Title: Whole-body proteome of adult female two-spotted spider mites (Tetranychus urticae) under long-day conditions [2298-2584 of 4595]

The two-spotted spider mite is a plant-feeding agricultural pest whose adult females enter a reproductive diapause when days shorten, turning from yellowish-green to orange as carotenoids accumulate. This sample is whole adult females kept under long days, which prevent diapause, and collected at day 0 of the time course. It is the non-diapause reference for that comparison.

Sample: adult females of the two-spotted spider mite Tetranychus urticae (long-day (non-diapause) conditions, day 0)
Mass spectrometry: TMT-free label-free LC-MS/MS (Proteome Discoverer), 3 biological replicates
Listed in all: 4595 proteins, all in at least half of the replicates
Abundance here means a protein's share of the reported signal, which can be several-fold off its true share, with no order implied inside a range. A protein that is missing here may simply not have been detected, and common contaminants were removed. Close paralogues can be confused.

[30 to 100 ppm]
gene or accession,name
tetur01g02260,length:484 (n/a) (serine)
tetur01g05740,length:192 (ApoD29) (Apolipoprotein D precursor) (n/a) (lipoprotein Blc)
tetur01g06970,length:273 (n/a) (Surfeit locus protein 4 homolog)
tetur01g07060,length:654 (n/a) (RecName: Full)
tetur01g12250,length:326 (n/a) (Hypothetical protein)
tetur01g12800,length:303 (CYB5Ra) (NADH cytochrome b5 reductase gene a)
tetur01g13760,length:212 (n/a) (surfeit locus protein 6)
tetur01g14000,length:380 (n/a) (unnamed protein product)
tetur02g01200,length:164 (n/a) (GCN5-related N-acetyltransferase)
tetur02g01600,length:566 (n/a) (unnamed protein product)
tetur02g02790,length:1300 (n/a) (Niemann-Pick C1 protein)
tetur02g04320,length:555 (n/a) (protein BAT5)
tetur02g06210,length:796 (n/a) (paraplegin)
tetur02g07730,"length:339 (n/a) (spectrin, alpha, non-erythrocytic 1)"
tetur02g09820,length:325 (n/a) (ubiquitin thioesterase OTU1)
tetur02g10830,"length:137 (n/a) (PREDICTED: coiled-coil-helix-coiled-coil-helix domain-containing protein 2, mitochondrial-like)"
tetur02g11010,length:270 (n/a) (proteasome assembly chaperone 2)
tetur03g00090,length:153 (n/a) (Hypothetical protein)
tetur03g00210,length:181 (n/a) (lethal)
tetur03g03470,length:567 (SOX) (Sulfite Oxidase)
tetur03g03580,length:996 (rok) (Rho-kinase (rok)) (n/a) (rho-associated protein kinase 1)
tetur03g04940,length:467 (E2f4) (E2F transcription factor 4) (E2F_TDP) (E2F/DP family winged-helix DNA-binding domain)
tetur03g05070,length:501 (CYP392D8) (Cytochrome P450 - CYP392D8)
tetur03g06470,length:184 (n/a) (Actin-related protein 2/3 complex subunit 3)
tetur03g08480,length:563 (n/a) (recombination activating protein 1)
tetur03g08900,length:131 (n/a) (peptidyl-prolyl cis-trans isomerase NIMA-interacting 4)
tetur03g09550,length:657 (n/a) (unnamed protein product)
tetur04g00040,length:197 (n/a) (PREDICTED: similar to conserved hypothetical protein)
tetur04g01050,length:974 (n/a) (exosome complex exonuclease RRP44)
tetur04g03510,length:764 (n/a) (unnamed protein product)
tetur04g04360,"length:1523 (TuABCC-12) (ABC-transporter, class C)"
tetur04g04990,length:438 (n/a) (prostaglandin E synthase 2)
tetur04g07370,length:1417 (n/a) (conserved hypothetical protein)
tetur04g09459,"length:199 (SSPF2) (Small Secreted Protein, Family F) (n/a) (hypothetical protein)"
tetur05g01110,"length:1523 (TuABCC-16) (ABC-transporter, class C)"
tetur05g01200,length:550 (n/a) (fimbriae-associated protein Fap1)
tetur05g01240,length:554 (n/a) (conserved hypothetical protein)
tetur05g01470,length:147 (n/a) (Hypothetical protein)
tetur05g04970,length:65 (n/a) (nematoblast-specific protein)
tetur05g06580,length:536 (CYP389C10) (Cytochrome P450 - CYP389C10)
tetur05g08170,length:1278 (n/a) (zinc finger protein) (n/a) (conserved hypothetical protein)
tetur06g00740,length:328 (n/a) (mannose-6-phosphate isomerase)
tetur06g01340,length:750 (n/a) (unnamed protein product)
tetur06g01990,length:511 (n/a) (MAP kinase-interacting serine/threonine-protein kinase 1)
tetur06g03020,length:192 (n/a) (n/a) (n/a) (glycerol-3-phosphate acyltransferase)
tetur06g03820,length:280 (n/a) (DCN1-like protein 1)
tetur06g05270,length:1310 (n/a) (RNA polymerase-associated protein CTR9 homolog)
tetur07g00370,length:79 (GnRH-2) (Neuropeptide precursor.) (GnRH-2) (Neuropeptide precursor.)
tetur07g01250,"length:143 (n/a) (NADH dehydrogenase iron-sulfur protein 6, mitochondrial precursor)"
tetur07g02920,length:182 (n/a) (ADP-ribosylation factor 1)
tetur07g04400,length:51 (n/a) (Hypothetical protein)
tetur07g04450,length:536 (n/a) (TRM1 tRNA methyltransferase 1 homolog)
tetur08g00230,length:336 (n/a) (Hypothetical protein)
tetur08g00640,length:120 (n/a) (Hypothetical protein)
tetur08g01820,length:373 (sro) (shroud) (n/a) (corticosteroid 11-beta-dehydrogenase isozyme 2)
tetur08g02010,length:175 (n/a) (hypothetical protein)
tetur08g04130,length:335 (n/a) (short chain dehydrogenase)
tetur08g06490,length:645 (FTZ-F1) (Fushi tarazu - Factor 1)
tetur08g06590,length:171 (n/a) (broad-complex core-protein)
tetur08g07280,length:240 (n/a) (DnaJ)
tetur08g08050,length:502 (CYP392A13v1) (Cytochrome P450 - CYP392A13v1)
tetur09g04240,length:402 (n/a) (unnamed protein product)
tetur10g00140,length:206 (n/a) (PREDICTED: neurocan-like)
tetur10g04820,length:353 (n/a) (Hypothetical protein)
tetur10g04900,length:492 (n/a) (protoporphyrinogen oxidase)
tetur11g04220,length:919 (n/a) (laminin B2)
tetur11g04480,length:374 (n/a) (PREDICTED: similar to kelch domain containing 3)
tetur11g05720,
tetur11g05760,length:537 (TuCCE-33) (Carboxyl/cholinesterase)
tetur11g06150,length:349 (n/a) (4-nitrophenylphosphatase)
tetur12g00680,length:124 (n/a) (hypothetical protein)
tetur12g01940,length:401 (n/a) (homer)
tetur12g02420,length:1028 (n/a) (dual specificity protein phosphatase)
tetur13g00670,length:903 (n/a) (DNA replication licensing factor MCM2)
tetur13g01420,length:1152 (n/a) (probable E3 ubiquitin-protein ligase HERC3)
tetur13g01640,length:268 (n/a) (cytochrome b561)
tetur13g03450,length:159 (n/a) (GM21310)
tetur13g04290,length:771 (cul-2) (cullin-2) (n/a) (cullin-2)
tetur14g02170,"length:185 (n/a) (39S ribosomal protein L13, mitochondrial)"
tetur15g00240,"length:1195 (n/a) (PREDICTED: phosphorylase kinase, alpha 1)"
tetur15g00710,length:143 (n/a) (hypothetical protein)
tetur15g03340,length:637 (n/a) (unnamed protein product)
tetur16g02300,length:437 (n/a) (Glycosyltransferase 28 domain protein)
tetur16g02760,length:713 (MEP-1) (MEP-1) (n/a) (PREDICTED: similar to CG1244 CG1244-PA)
tetur17g02380,length:319 (n/a) (unnamed protein product)
tetur17g03680,length:392 (n/a) (unnamed protein product)
tetur18g03060,length:280 (n/a) (uridine phosphorylase 2)
tetur19g00420,length:183 (n/a) (PREDICTED: hypothetical protein)
tetur19g00930,length:228 (n/a) (ras-related protein Rab-32)
tetur20g00150,length:498 (n/a) (GH10367)
tetur20g00350,length:271 (n/a) (ribosome recycling factor)
tetur20g02310,length:294 (SYP1) (syntaxin 1) (n/a) (syntaxin 1A)
tetur20g03180,length:629 (n/a) (unnamed protein product)
tetur21g01350,length:231 (n/a) (PREDICTED: hypothetical protein)
tetur21g02110,length:203 (n/a) (serrate RNA effector molecule homolog)
tetur21g02450,length:151 (n/a) (NADH dehydrogenase 1 alpha subcomplex subunit 13)
tetur23g01050,length:422 (n/a) (lipase 1 precursor)
tetur23g01550,length:93 (n/a) (AN1-type zinc finger protein 6)
tetur23g01770,length:187 (n/a) (GTP-binding protein Rheb precursor)
tetur24g01140,"length:576 (n/a) (UTP14, U3 small nucleolar ribonucleoprotein, homolog A)"
tetur25g00440,length:258 (n/a) (unnamed protein product)
tetur26g02150,length:637 (SMPD1) (sphingomyelin phosphodiesterase) (n/a) (sphingomyelin phosphodiesterase)
tetur27g00220,length:222 (CYP probable pse) (Cytochrome P450 probable pseudogene)
tetur28g01640,length:584 (n/a) (Hypothetical protein)
tetur29g01630,length:125 (n/a) (huntingtin interacting protein K)
tetur30g00420,length:133 (n/a) (mitochondrial intermembrane space import and assembly protein 40)
tetur30g00650,length:593 (n/a) (guanine nucleotide-binding protein-like 1)
tetur30g00770,length:207 (DDM9-9) (Conserved Protein of Unknown Function with 2 DM9 repeats) (n/a) (hypothetical protein)
tetur30g02140,length:700 (n/a) (carboxypeptidase D)
tetur32g00530,length:284 (n/a) (phytanoyl-CoA dioxygenase domain-containing protein 1)
tetur32g00770,length:329 (SPS2
tetur32g01900,length:252 (n/a) (unnamed protein product)
tetur33g01450,length:878 (n/a) (Hypothetical protein)
tetur34g01000,length:149 (mago) (mago nashi) (n/a) (mago nashi)
tetur34g01130,length:347 (n/a) (quaking protein)
tetur43g00370,length:467 (n/a) (phosphatidylinositol kinase)
tetur58g00030,length:219 (n/a) (Hypothetical protein)

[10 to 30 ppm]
gene or accession,description
tetur01g02160,"length:232 (n/a) (dolichyl pyrophosphate Man9GlcNAc2 alpha-1,3-glucosyltransferase)"
tetur01g02520,length:188 (n/a) (calcium-binding protein p22)
tetur01g02720,length:190 (n/a) (hippocalcin-like protein 1)
tetur01g02960,length:388 (n/a) (hypothetical protein BRAFLDRAFT_72557)
tetur01g03840,length:236 (n/a) (RWD domain-containing protein 1)
tetur01g05680,length:547 (n/a) (nucleolar complex protein 2 homolog)
tetur01g08310,length:619 (n/a) (GTP-binding protein 1)
tetur01g10020,length:343 (n/a) (unnamed protein product)
tetur01g10570,length:764 (n/a) (mitofusin 2)
tetur01g11370,length:455 (n/a) (PREDICTED: similar to GA12843-PA)
tetur01g11900,length:621 (n/a) (maternal embryonic leucine zipper kinase)
tetur01g12540,length:341 (n/a) (polymerase delta-interacting protein 2)
tetur01g13540,length:1660 (Phf3) (PHD finger protein 3) (n/a) (PREDICTED: PHD finger protein 3)
tetur02g00780,length:136 (n/a) (ADP-ribosylation factor-like protein 6-interacting protein 1)
tetur02g01620,length:368 (n/a) (mitochondrial Rho GTPase 2)
tetur02g02460,length:500 (n/a) (MFS transporter protein)
tetur02g04260,length:324 (n/a) (conserved hypothetical protein)
tetur02g09580,length:232 (n/a) (30S ribosomal protein S7)
tetur02g09810,length:104 (n/a) (centrin)
tetur02g11460,length:375 (n/a) (abl interactor 2)
tetur02g11500,length:467 (n/a) (ataxin 3 variant ref)
tetur02g12910,length:174 (n/a) (translocator protein)
tetur02g13690,length:218 (n/a) (RNA-binding protein 1)
tetur02g14160,length:2097 (n/a) (AT rich interactive domain 1A)
tetur02g14200,length:97 (n/a) (conserved hypothetical protein)
tetur02g15192,length:1003 (PDZK1) (PDZ domain-containing protein similar to Na(+)/H(+) exchange regulatory cofactor NHE-RF) (n/a) (n/a)
tetur03g03190,length:151 (SEP15) (Selenoprotein 15 homologue)
tetur03g04790,length:171 (MSRB2) (methionine-R-sulfoxide reductase B)
tetur03g05000,length:500 (CYP392D3) (Cytochrome P450 - CYP392D3)
tetur03g05370,length:531 (n/a) (general transcription factor IIF subunit 1)
tetur03g06510,"length:278 (n/a) (39S ribosomal protein L47, mitochondrial precursor)"
tetur03g08380,length:258 (n/a) (mitochondrial ribosomal protein S25)
tetur03g09190,"length:273 (n/a) (elongase, putative)"
tetur03g09600,length:526 (n/a) (hypothetical protein)
tetur03g10053,length:389 (n/a) (hypothetical protein)
tetur04g01710,"length:560 (TWIN) (CCR4-NOT complex, subunit-6 like, isoform A) (TWIN) (CCR4-NOT complex, subunit-6 like, isoform A) (n/a) (unnamed protein product)"
tetur04g02130,"length:843 (HIL) (D-hillarin) (HIL) (D-hillarin,) (n/a) (conserved hypothetical protein)"
tetur04g02320,length:506 (n/a) (PREDICTED: similar to sodium-dependent phosphate transporter)
tetur04g05040,length:777 (n/a) (mannosyl-oligosaccharide glucosidase)
tetur04g05480,"length:92 (ALDHp) (aldehyde dehydrogenase, pseudogene) (n/a) (10-formyltetrahydrofolate dehydrogenase)"
tetur04g06470,length:1092 (Aats-val) (Valine tRNA syntetase)
tetur04g07640,length:615 (n/a) (PREDICTED: hypothetical protein)
tetur04g08160,length:1436 (n/a) (poly)
tetur05g00710,length:181 (n/a) (unnamed protein product)
tetur05g01400,length:508 (n/a) (unnamed protein product)
tetur05g04320,length:343 (n/a) (alpha/beta hydrolase fold protein)
tetur05g04680,"length:437 (n/a) (Glycosyltransferase, MGT)"
tetur05g04960,"length:137 (n/a) (splicing factor, arginine/serine-rich 6)"
tetur05g05260,"length:228 (TuGSTm09) (Glutathione S-transferase, class mu)"
tetur05g06600,length:512 (CYP389C9) (Cytochrome P450 - CYP389C9)
tetur05g07370,length:180 (n/a) (Ubiquitin-conjugating enzyme E2 G2)
tetur05g08520,length:486 (n/a) (PREDICTED: hypothetical protein)
tetur05g08560,length:274 (CRK) (Adapter molecule CRK)
tetur05g08730,length:523 (n/a) (ariadne ubiquitin-conjugating enzyme E2 binding protein homolog 1)
tetur05g08890,length:257 (n/a) (3-hydroxyacyl-CoA dehydrogenase)
tetur05g09325,"length:453 (MGT2) (glycosyltransferase, GTB/MGT family) (n/a) (n/a)"
tetur06g01490,
tetur06g02870,length:170 (n/a) (RNA-binding protein 8A)
tetur06g03880,length:428 (n/a) (unnamed protein product)
tetur06g04810,length:435 (n/a) (dentin sialophosphoprotein)
tetur07g03560,length:323 (n/a) (RNA)
tetur07g05070,length:216 (n/a) (Hypothetical protein)
tetur08g00410,length:212 (n/a) (Sjogren syndrome/scleroderma autoantigen 1)
tetur08g00500,length:326 (n/a) (CCR4-NOT transcription complex subunit 7)
tetur08g00670,length:113 (n/a) (Dolichyl-diphosphooligosaccharide--protein glycosyltransferase subunit DAD1)
tetur08g04160,length:173 (n/a) (Hypothetical protein)
tetur08g04450,"length:263 (n/a) (secreted salivary gland peptide, putative)"
tetur08g05050,length:1163 (n/a) (tubulin-specific chaperone D)
tetur08g05290,"length:685 (n/a) (Ku family DNA helicase, putative)"
tetur08g05370,length:947 (n/a) (PREDICTED: DIS3 mitotic control homolog)
tetur08g05380,length:424 (n/a) (PREDICTED: similar to AGAP007375-PA)
tetur08g07460,"length:446 (n/a) (glycosyltransferase, MGT family)"
tetur09g01660,length:453 (n/a) (Glycosyltransferase 28 domain protein)
tetur09g02130,length:249 (n/a) (vascular endothelial growth factor)
tetur09g03250,length:202 (n/a) (SJCHGC06142 protein)
tetur09g05870,length:300 (n/a) (beta-galactosidase)
tetur10g00980,length:436 (n/a) (unnamed protein product)
tetur10g02300,length:194 (CPR 20) (cuticle protein) (CPR 20) (cuticle protein)
tetur10g02640,length:327 (n/a) (replication factor C subunit 2)
tetur10g03390,length:220 (n/a) (unnamed protein product)
tetur10g04570,length:213 (n/a) (unnamed protein product)
tetur11g00080,length:300 (n/a) (NAD dependent epimerase/dehydratase)
tetur11g01650,length:213 (n/a) (hypothetical protein IscW_ISCW004744)
tetur11g03160,length:211 (n/a) (high mobility group protein) (n/a) (unnamed protein product)
tetur11g04290,length:417 (n/a) (exosome complex exonuclease RRP45)
tetur11g04490,length:571 (n/a) (Hypothetical protein)
tetur11g05200,"length:1673 (TuABCA-05) (ABC-transporter, class A)"
tetur11g05630,length:235 (n/a) (conserved hypothetical protein)
tetur11g06070,length:494 (CYP386A1) (Cytochrome P450 - CYP386A1)
tetur12g01370,length:580 (TuCal-3) (Calpain-like)
tetur12g01540,length:1371 (n/a) (PREDICTED: similar to Vpr)
tetur13g02340,length:474 (n/a) (nuclear receptor coactivator 5)
tetur13g03490,"length:912 (n/a) (neurofilament-H, putative)"
tetur13g03850,length:606 (n/a) (ran-binding protein 10)
tetur14g00610,"length:1084 (MAGI) (Membrane-associated guanylate kinase, WW and PDZ domain-containing protein) (n/a) (unnamed protein product)"
tetur14g00700,length:512 (n/a) (Wiskott-Aldrich syndrome)
tetur14g01730,length:166 (n/a) (stomatin)
tetur14g02090,length:145 (MDL7) (Conserved secreted protein with MD-2-related lipid recognition domain. ALL2 Group-2 allergen) (n/a) (RecName: Full)
tetur14g03380,"length:514 (n/a) (AAA family ATPase, CDC48 subfamily)"
tetur15g03450,length:255 (n/a) (uridine 5'-monophosphate synthase)
tetur16g01090,length:614 (n/a) (protein kinase C eta type)
tetur16g01490,"length:351 (n/a) (Rab geranylgeranyltransferase, beta subunit)"
tetur16g02220,length:93 (n/a) (mitochondrial import receptor subunit TOM22 homolog)
tetur16g02320,length:241 (n/a) (dolichol-phosphate mannosyltransferase)
tetur16g02710,length:303 (n/a) (mitochondrial carnitine/acylcarnitine carrier protein)
tetur16g03470,length:243 (SPH35) (Serine protease homologue)
tetur17g01980,length:444 (n/a) (ADP-ribosylation factor GTPase-activating protein 1)
tetur17g03480,"length:369 (n/a) (innexin, putative)"
tetur17g03670,length:267 (n/a) (Rho GTPase)
tetur18g02610,"length:500 (n/a) (alanine--glyoxylate aminotransferase 2, mitochondrial)"
tetur19g00710,length:331 (n/a) (juvenile hormone esterase binding protein)
tetur19g00890,length:594 (n/a) (PREDICTED: similar to tetratricopeptide repeat domain 19)
tetur19g01340,length:64 (n/a) (Hypothetical protein)
tetur19g02500,length:657 (n/a) (conserved hypothetical protein)
tetur19g02520,length:321 (n/a) (U1 small nuclear ribonucleoprotein 70 kDa)
tetur20g00190,length:777 (n/a) (unnamed protein product)
tetur20g00700,length:202 (n/a) (Hypothetical protein)
tetur21g00320,length:290 (n/a) (tRNA)
tetur21g01320,length:326 (n/a) (deoxyribose-phosphate aldolase)
tetur21g02410,length:224 (n/a) (lysophospholipase)
tetur21g02800,length:153 (H3L1) (Histone H3-like protein)
tetur22g00330,length:438 (MGT3) (macrolide glycosyltransferase) (n/a) (macrolide glycosyltransferase)
tetur22g01410,length:399 (n/a) (hypothetical protein)
tetur22g01520,length:336 (n/a) (replication factor C subunit 4)
tetur22g01690,length:138 (n/a) (Ubiquitin-like protein 4A)
tetur22g02040,length:156 (TeturLY6_UPAR18) (LY6_UPAR protein) (n/a) (Three finger domain protein (TFD)) (n/a) (Hypothetical protein)
tetur22g02200,length:162 (PLAT18) (PLAT single domain protein) (n/a) (PLAT/LH2 single domain protein) (n/a) (Hypothetical protein)
tetur22g02300,"length:230 (TuGSTk01) (Glutathione S-transferase, class kappa)"
tetur22g02370,length:178 (n/a) (vacuolar protein sorting-associated protein 72 homolog)
tetur22g02510,length:1108 (n/a) (ribosome biogenesis protein)
tetur23g00260,length:500 (CYP392D1) (Cytochrome P450 - CYP392D1)
tetur23g01280,length:155 (CPAP 5) (cuticular protein analogous to peritrophins 1-A)
tetur23g01430,length:130 (n/a) (PREDICTED: hypothetical protein)
tetur23g01590,length:799 (n/a) (unnamed protein product)
tetur23g02100,length:528 (n/a) (poly)
tetur24g00400,length:117 (n/a) (PREDICTED: guanine nucleotide exchange factor MSS4-like)
tetur24g00560,"length:726 (VAC14) (VAC14 endosomal protein component of the PI(3,5)P2 regulatory complex)"
tetur24g01910,length:89 (n/a) (saccharopine dehydrogenase)
tetur25g01060,length:483 (n/a) (RNA polymerase-associated protein LEO1)
tetur26g01120,length:286 (n/a) (FAD dependent oxidoreductase)
tetur26g01540,length:111 (n/a) (PREDICTED: hypothetical protein)
tetur26g02430,length:248 (n/a) (PREDICTED: similar to GA11028-PA)
tetur27g00340,length:501 (CYP392E7) (Cytochrome P450 - CYP392E7)
tetur27g01400,length:960 (n/a) (large proline-rich protein BAT2)
tetur27g02430,length:567 (n/a) (vacuolar protein sorting-associated protein 45)
tetur27g02500,length:334 (n/a) (RecName: Full)
tetur27g02588,length:144 (n/a) (hypothetical protein)
tetur28g00100,length:517 (n/a) (unnamed protein product)
tetur28g00440,length:478 (n/a) (tRNA pseudouridine synthase A)
tetur28g01940,length:1298 (n/a) (unnamed protein product)
tetur28g01960,length:205 (n/a) (Hypothetical protein)
tetur29g00880,length:254 (SYX6) (Syntaxin 6)
tetur29g00940,length:566 (TuCCE-50) (Carboxyl/cholinesterase)
tetur29g01700,length:263 (n/a) (isoamyl acetate-hydrolyzing esterase 1 homolog)
tetur30g01020,length:431 (n/a) (unnamed protein product)
tetur30g01840,length:273 (n/a) (Hypothetical protein)
tetur31g01480,length:781 (n/a) (protein fat-free homolog)
tetur32g01300,length:590 (n/a) (unnamed protein product)
tetur33g00510,length:88 (n/a) (PREDICTED: similar to AGAP003567-PA)
tetur33g00820,length:800 (n/a) (LOC443620 protein)
tetur33g00850,length:133 (n/a) (Hypothetical protein)
tetur33g01600,length:798 (n/a) (protein EFR3 homolog A)
tetur35g01110,length:954 (n/a) (hypothetical protein)
tetur36g00510,length:322 (n/a) (palmitoyl-protein thioesterase 1)
tetur36g01330,length:589 (n/a) (unnamed protein product)
tetur37g00640,length:438 (n/a) (ornithine aminotransferase)
tetur41g00250,length:280 (n/a) (transmembrane protein 33)
tetur43g00300,length:255 (n/a) (phosphoglycerate mutase)
tetur43g00540,length:300 (n/a) (Hypothetical protein)
tetur44g00210,length:588 (n/a) (PREDICTED: hypothetical protein)